RIKEN cDNA D630045J12 gene (D630045J12Rik) in Mus musculus

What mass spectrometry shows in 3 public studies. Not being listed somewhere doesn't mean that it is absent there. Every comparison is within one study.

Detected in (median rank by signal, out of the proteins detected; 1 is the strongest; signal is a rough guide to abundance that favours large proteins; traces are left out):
• thalamus	no. 2300 of 8800 (1 study)
• ML-1 cells	no. 3700 of 7000 (1 study)
• MH22a cells	no. 4200 of 6300 (1 study)

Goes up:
• mouse MH22a hepatoma cells | tirapazamine-resistant subline (kept in 5 µM tirapazamine) vs parental line | 1.6× (n=3)